isocitrate dehydrogenase (XP_013839887.1), Sus scrofa

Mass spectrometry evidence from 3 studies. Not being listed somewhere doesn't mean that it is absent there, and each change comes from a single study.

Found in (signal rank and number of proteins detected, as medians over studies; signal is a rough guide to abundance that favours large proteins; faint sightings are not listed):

muscle satellite cells: rank 430 of 2700 (1 study)
skeletal muscle: rank 670 of 2100 (1 study)
heart: rank 830 of 1700 (1 study)
skeletal muscle (upper arm): rank 950 of 1600 (1 study)
skeletal muscle (thigh): rank 1000 of 1700 (1 study)

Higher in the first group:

differentiated vs proliferating, DMD [satellite cells isolated from skeletal muscle of 3-day-old pigs and expanded in culture]: 1.6x (n=4)